## Proteome of human Kasumi-1 acute myeloid leukemia cells (trypsin digest) (rows 1–280 of 4490)

Kasumi-1 is a human acute myeloid leukemia cell line. Cells were grown in steady-state culture, lysed whole and digested with LysC and trypsin. The study pairs genome and transcriptome sequencing with mass spectrometry to find protein variants and non-canonical sequences missing from reference proteomes.

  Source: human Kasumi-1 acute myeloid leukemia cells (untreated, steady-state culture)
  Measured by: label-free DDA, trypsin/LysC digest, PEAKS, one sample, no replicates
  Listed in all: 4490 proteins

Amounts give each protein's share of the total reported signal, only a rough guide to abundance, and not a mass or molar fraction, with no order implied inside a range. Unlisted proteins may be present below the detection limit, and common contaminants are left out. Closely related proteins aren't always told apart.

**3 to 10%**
  H4C1 Histone H4

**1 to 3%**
  HSPA8 Heat shock cognate 71 kDa protein
  HSPD1 60 kDa heat shock protein, mitochondrial
  PGK1 Phosphoglycerate kinase 1

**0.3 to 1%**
  ACLY ATP-citrate synthase
  ATP5F1B ATP synthase F(1) complex subunit beta, mitochondrial
  CALR Calreticulin
  CCT2 T-complex protein 1 subunit beta
  CCT8 T-complex protein 1 subunit theta
  CFL1 Cofilin-1
  CLTC Clathrin heavy chain 1
  EEF1A1 Elongation factor 1-alpha 1
  EEF2 Elongation factor 2
  ENO1 Alpha-enolase
  FASN Fatty acid synthase
  GSTP1 Glutathione S-transferase P
  H1-5 Histone H1.5
  HNRNPA2B1 Heterogeneous nuclear ribonucleoproteins A2/B1
  HNRNPM Heterogeneous nuclear ribonucleoprotein M
  HSP90AA1 Heat shock protein HSP 90-alpha
  HSP90AB1 Heat shock protein HSP 90-beta
  HSP90B1 Endoplasmin
  HSPA5 Endoplasmic reticulum chaperone BiP
  HSPA9 Stress-70 protein, mitochondrial
  HSPB1 Heat shock protein beta-1
  HSPE1 10 kDa heat shock protein, mitochondrial
  IDH2 Isocitrate dehydrogenase [NADP], mitochondrial
  IMPDH2 Inosine-5'-monophosphate dehydrogenase 2
  ITGA5 Integrin alpha-5
  KIT Mast/stem cell growth factor receptor Kit
  KPNB1 Importin subunit beta-1
  LDHA L-lactate dehydrogenase A chain
  LDHB L-lactate dehydrogenase B chain
  LMNB1 Lamin-B1
  LRPPRC Leucine-rich PPR motif-containing protein, mitochondrial
  LRRC59 Leucine-rich repeat-containing protein 59
  MDH2 Malate dehydrogenase, mitochondrial
  MIF Macrophage migration inhibitory factor
  MSN Moesin
  MYH9 Myosin-9
  NCL Nucleolin
  P4HB Protein disulfide-isomerase
  PCBP1 Poly(rC)-binding protein 1
  PEBP1 Phosphatidylethanolamine-binding protein 1
  PFN1 Profilin-1
  PPIB Peptidyl-prolyl cis-trans isomerase B
  PRDX1 Peroxiredoxin-1
  PRKDC DNA-dependent protein kinase catalytic subunit
  PTPRC Receptor-type tyrosine-protein phosphatase C
  RAN GTP-binding nuclear protein Ran
  RPL23 Large ribosomal subunit protein uL14
  RPL6 Large ribosomal subunit protein eL6
  RPL7A Large ribosomal subunit protein eL8
  RPLP2 Large ribosomal subunit protein P2
  RPS12 Small ribosomal subunit protein eS12
  RPS25 Small ribosomal subunit protein eS25
  RPS3 Small ribosomal subunit protein uS3
  SOD1 Superoxide dismutase [Cu-Zn]
  TFRC Transferrin receptor protein 1
  TKT Transketolase
  TUBB Tubulin beta chain
  UBA1 Ubiquitin-like modifier-activating enzyme 1
  VCP Transitional endoplasmic reticulum ATPase

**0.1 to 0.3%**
  ACAT1 Acetyl-CoA acetyltransferase, mitochondrial
  AHCY Adenosylhomocysteinase
  ALYREF THO complex subunit 4
  ANP32A Acidic leucine-rich nuclear phosphoprotein 32 family member A
  ANP32B Acidic leucine-rich nuclear phosphoprotein 32 family member B
  APEX1 DNA repair nuclease/redox regulator APEX1
  ARHGDIA Rho GDP-dissociation inhibitor 1
  ARHGDIB Rho GDP-dissociation inhibitor 2
  ATP5PO ATP synthase peripheral stalk subunit OSCP, mitochondrial
  CAD Multifunctional protein CAD
  CANX Calnexin
  CCT4 T-complex protein 1 subunit delta
  CCT6A T-complex protein 1 subunit zeta
  CCT7 T-complex protein 1 subunit eta
  CD44 CD44 antigen
  CKB Creatine kinase B-type
  CLIC1 Chloride intracellular channel protein 1
  CORO1A Coronin-1A
  CS Citrate synthase, mitochondrial
  DARS1 Aspartate--tRNA ligase, cytoplasmic
  DDX21 Nucleolar RNA helicase 2
  DDX5 Probable ATP-dependent RNA helicase DDX5
  DHX9 ATP-dependent RNA helicase A
  DNAJA2 DnaJ homolog subfamily A member 2
  DYNC1H1 Cytoplasmic dynein 1 heavy chain 1
  EEF1B2 Elongation factor 1-beta
  EEF1G Elongation factor 1-gamma
  EFTUD2 116 kDa U5 small nuclear ribonucleoprotein component
  EIF4A1 Eukaryotic initiation factor 4A-I
  ELAVL1 ELAV-like protein 1
  EPRS1 Bifunctional glutamate/proline--tRNA ligase
  ERP29 Endoplasmic reticulum resident protein 29
  FABP5 Fatty acid-binding protein 5
  FKBP4 Peptidyl-prolyl cis-trans isomerase FKBP4
  FSCN1 Fascin
  GART Trifunctional purine biosynthetic protein adenosine-3
  GCN1 Stalled ribosome sensor GCN1
  GDI2 Rab GDP dissociation inhibitor beta
  GLO1 Lactoylglutathione lyase
  HADHA Trifunctional enzyme subunit alpha, mitochondrial
  HNRNPA1 Heterogeneous nuclear ribonucleoprotein A1
  HNRNPA3 Heterogeneous nuclear ribonucleoprotein A3
  HNRNPL Heterogeneous nuclear ribonucleoprotein L
  HNRNPUL2 Heterogeneous nuclear ribonucleoprotein U-like protein 2
  HSPA1A Heat shock 70 kDa protein 1A
  HSPA4 Heat shock 70 kDa protein 4
  HYOU1 Hypoxia up-regulated protein 1
  IARS1 Isoleucine--tRNA ligase, cytoplasmic
  ILF2 Interleukin enhancer-binding factor 2
  IQGAP1 Ras GTPase-activating-like protein IQGAP1
  KHSRP Far upstream element-binding protein 2
  LARS1 Leucine--tRNA ligase, cytoplasmic
  MATR3 Matrin-3
  MCM2 DNA replication licensing factor MCM2
  MCM4 DNA replication licensing factor MCM4
  MCM5 DNA replication licensing factor MCM5
  MCM6 DNA replication licensing factor MCM6
  MCM7 DNA replication licensing factor MCM7
  MDH1 Malate dehydrogenase, cytoplasmic
  MTHFD1 C-1-tetrahydrofolate synthase, cytoplasmic
  NME1 Nucleoside diphosphate kinase A
  NNT NAD(P) transhydrogenase, mitochondrial
  NUDC Nuclear migration protein nudC
  PARK7 Parkinson disease protein 7
  PARP1 Poly [ADP-ribose] polymerase 1
  PCNA Proliferating cell nuclear antigen
  PDIA3 Protein disulfide-isomerase A3
  PDIA4 Protein disulfide-isomerase A4
  PDIA6 Protein disulfide-isomerase A6
  PGD 6-phosphogluconate dehydrogenase, decarboxylating
  PHB2 Prohibitin-2
  PPA1 Inorganic pyrophosphatase
  PPIA Peptidyl-prolyl cis-trans isomerase A
  PRDX6 Peroxiredoxin-6
  PRKCSH Glucosidase 2 subunit beta
  PSAP Prosaposin
  PSMA6 Proteasome subunit alpha type-6
  PSMD11 26S proteasome non-ATPase regulatory subunit 11
  PSME1 Proteasome activator complex subunit 1
  PTBP1 Polypyrimidine tract-binding protein 1
  PTGES3 Prostaglandin E synthase 3
  RACK1 Small ribosomal subunit protein RACK1
  RCC2 Protein RCC2
  RNH1 Ribonuclease inhibitor
  RPL10 Large ribosomal subunit protein uL16
  RPL10A Large ribosomal subunit protein uL1
  RPL11 Large ribosomal subunit protein uL5
  RPL12 Large ribosomal subunit protein uL11
  RPL13 Large ribosomal subunit protein eL13
  RPL14 Large ribosomal subunit protein eL14
  RPL18 Large ribosomal subunit protein eL18
  RPL21 Large ribosomal subunit protein eL21
  RPL22 Large ribosomal subunit protein eL22
  RPL23A Large ribosomal subunit protein uL23
  RPL24 Large ribosomal subunit protein eL24
  RPL27 Large ribosomal subunit protein eL27
  RPL27A Large ribosomal subunit protein uL15
  RPL3 Large ribosomal subunit protein uL3
  RPL36 Large ribosomal subunit protein eL36
  RPL4 Large ribosomal subunit protein uL4
  RPL5 Large ribosomal subunit protein uL18
  RPL7 Large ribosomal subunit protein uL30
  RPL8 Large ribosomal subunit protein uL2
  RPLP1 Large ribosomal subunit protein P1
  RPN1 Dolichyl-diphosphooligosaccharide--protein glycosyltransferase subunit 1
  RPS11 Small ribosomal subunit protein uS17
  RPS13 Small ribosomal subunit protein uS15
  RPS14 Small ribosomal subunit protein uS11
  RPS15A Small ribosomal subunit protein uS8
  RPS16 Small ribosomal subunit protein uS9
  RPS18 Small ribosomal subunit protein uS13
  RPS19 Small ribosomal subunit protein eS19
  RPS2 Small ribosomal subunit protein uS5
  RPS20 Small ribosomal subunit protein uS10
  RPS28 Small ribosomal subunit protein eS28
  RPS3A Small ribosomal subunit protein eS1
  RPS4X Small ribosomal subunit protein eS4, X isoform
  RPS5 Small ribosomal subunit protein uS7
  RPS6 Small ribosomal subunit protein eS6
  RPS8 Small ribosomal subunit protein eS8
  RPS9 Small ribosomal subunit protein uS4
  RPSA Small ribosomal subunit protein uS2
  RUVBL2 RuvB-like 2
  SERPINB1 Leukocyte elastase inhibitor
  SND1 Staphylococcal nuclease domain-containing protein 1
  SNRNP200 U5 small nuclear ribonucleoprotein 200 kDa helicase
  SNRPB Small nuclear ribonucleoprotein-associated proteins B and B'
  SNRPD1 Small nuclear ribonucleoprotein Sm D1
  SNRPD2 Small nuclear ribonucleoprotein Sm D2
  SRSF3 Serine/arginine-rich splicing factor 3
  SSB Lupus La protein
  STMN1 Stathmin
  SUB1 Activated RNA polymerase II transcriptional coactivator p15
  TAGLN2 Transgelin-2
  TALDO1 Transaldolase
  TCP1 T-complex protein 1 subunit alpha
  TLN1 Talin-1
  TPI1 Triosephosphate isomerase
  TRIM28 Transcription intermediary factor 1-beta
  TUFM Elongation factor Tu, mitochondrial
  TXN Thioredoxin
  XRCC5 X-ray repair cross-complementing protein 5
  XRCC6 X-ray repair cross-complementing protein 6
  YARS1 Tyrosine--tRNA ligase, cytoplasmic
  YBX1 Y-box-binding protein 1
  YWHAB 14-3-3 protein beta/alpha
  YWHAE 14-3-3 protein epsilon

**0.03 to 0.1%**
  AIP AH receptor-interacting protein
  ALDOC Fructose-bisphosphate aldolase C
  ANXA2 Annexin A2
  ARPC3 Actin-related protein 2/3 complex subunit 3
  ATP1B3 Sodium/potassium-transporting ATPase subunit beta-3
  ATP5PB ATP synthase peripheral stalk subunit b, mitochondrial
  CACYBP Calcyclin-binding protein
  CAND1 Cullin-associated NEDD8-dissociated protein 1
  CAPZA1 F-actin-capping protein subunit alpha-1
  CAPZB F-actin-capping protein subunit beta
  CCT5 T-complex protein 1 subunit epsilon
  EIF3A Eukaryotic translation initiation factor 3 subunit A
  EIF4A3 Eukaryotic initiation factor 4A-III
  ETFA Electron transfer flavoprotein subunit alpha, mitochondrial
  ETFB Electron transfer flavoprotein subunit beta
  EZR Ezrin
  FERMT3 Fermitin family homolog 3
  GALK1 Galactokinase
  GLUD1 Glutamate dehydrogenase 1, mitochondrial
  GMPS GMP synthase [glutamine-hydrolyzing]
  HADHB Trifunctional enzyme subunit beta, mitochondrial
  HMGB2 High mobility group protein B2
  HNRNPF Heterogeneous nuclear ribonucleoprotein F
  HNRNPH1 Heterogeneous nuclear ribonucleoprotein H
  HPRT1 Hypoxanthine-guanine phosphoribosyltransferase
  HSD17B10 3-hydroxyacyl-CoA dehydrogenase type-2
  KARS1 Lysine--tRNA ligase
  MARS1 Methionine--tRNA ligase, cytoplasmic
  NARS1 Asparagine--tRNA ligase, cytoplasmic
  NOP56 Nucleolar protein 56
  NOP58 Nucleolar protein 58
  PDCD6IP Programmed cell death 6-interacting protein
  PDHA1 Pyruvate dehydrogenase E1 component subunit alpha, somatic form, mitochondrial
  PPM1G Protein phosphatase 1G
  PPP2R1A Serine/threonine-protein phosphatase 2A 65 kDa regulatory subunit A alpha isoform
  PRPF8 Pre-mRNA-processing-splicing factor 8
  PSMA1 Proteasome subunit alpha type-1
  PSMA5 Proteasome subunit alpha type-5
  PSMD13 26S proteasome non-ATPase regulatory subunit 13
  PSMD3 26S proteasome non-ATPase regulatory subunit 3
  PYGL Glycogen phosphorylase, liver form
  RAB7A Ras-related protein Rab-7a
  RPL15 Large ribosomal subunit protein eL15
  RPL19 Large ribosomal subunit protein eL19
  RPL29 Large ribosomal subunit protein eL29
  RPL30 Large ribosomal subunit protein eL30
  RPL31 Large ribosomal subunit protein eL31
  RPL32 Large ribosomal subunit protein eL32
  RPL9 Large ribosomal subunit protein uL6
  RPLP0 Large ribosomal subunit protein uL10
  RPS23 Small ribosomal subunit protein uS12
  RPS24 Small ribosomal subunit protein eS24
  RPS7 Small ribosomal subunit protein eS7
  RSL1D1 Ribosomal L1 domain-containing protein 1
  RTCB RNA-splicing ligase RtcB homolog
  SERPINH1 Serpin H1
  SLC16A1 Monocarboxylate transporter 1
  SLC25A3 Solute carrier family 25 member 3
  SNRPD3 Small nuclear ribonucleoprotein Sm D3
  SRP14 Signal recognition particle 14 kDa protein
  SRSF9 Serine/arginine-rich splicing factor 9
  STOM Stomatin
  TARS1 Threonine--tRNA ligase 1, cytoplasmic
  TPR Nucleoprotein TPR
  TRAP1 Heat shock protein 75 kDa, mitochondrial
  U2AF2 Splicing factor U2AF 65 kDa subunit
  UPF1 Regulator of nonsense transcripts 1
  VCL Vinculin
  VDAC1 Non-selective voltage-gated ion channel VDAC1
  YWHAQ 14-3-3 protein theta

Histone H4 leads the list, followed by glycolytic enzymes (PGK1, LDHA) and many chaperones (HSPD1, HSPA8, HSP90AB1, HSPA5), as expected for a proliferating cell line. The leukocyte phosphatase CD45 (PTPRC) ranks among the more abundant proteins, consistent with a hematopoietic origin.